## Bisphenol A (10 µM) versus vehicle for 4 days in human SGBS adipocytes

Bisphenol A is a plastics monomer and endocrine disruptor that binds oestrogen receptors and other nuclear receptors. It has been linked to altered fat cell metabolism. Differentiated human SGBS adipocytes were exposed to 10 µM bisphenol A or DMSO vehicle for 4 days.

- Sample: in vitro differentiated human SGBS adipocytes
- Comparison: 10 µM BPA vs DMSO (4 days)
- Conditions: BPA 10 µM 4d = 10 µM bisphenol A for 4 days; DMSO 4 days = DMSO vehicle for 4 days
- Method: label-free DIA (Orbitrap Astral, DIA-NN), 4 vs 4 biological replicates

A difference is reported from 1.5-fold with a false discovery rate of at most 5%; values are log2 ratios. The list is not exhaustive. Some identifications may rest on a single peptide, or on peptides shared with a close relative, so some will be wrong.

Of 8242 proteins tested, 1 was higher and none lower in “BPA 10 µM 4d” than in “DMSO 4 days”.

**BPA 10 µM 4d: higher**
- CYP17A1: +2.8, 4/4 agree, q=0.0008

CYP17A1 rises. This steroidogenic enzyme makes 17α-hydroxylated steroids and androgen precursors.